== Oryza sativa LOC_Os03g19250 – 4-coumarate--CoA ligase ==

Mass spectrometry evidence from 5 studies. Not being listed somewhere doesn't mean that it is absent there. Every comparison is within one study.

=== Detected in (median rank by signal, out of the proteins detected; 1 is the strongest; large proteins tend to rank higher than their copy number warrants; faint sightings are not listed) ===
seedling	no. 880 of 4200 (1 study)
leaf (Oryza sativa with Magnaporthe oryzae)	no. 680 of 2300 (1 study)
leaf	no. 1100 of 4500 (2 studies, 880 to 1400)
shoot (Oryza sativa with Rhizoctonia solani)	no. 1500 of 4300 (1 study)
shoot	no. 1600 of 4300 (1 study)
anther	no. 1100 of 1700 (1 study)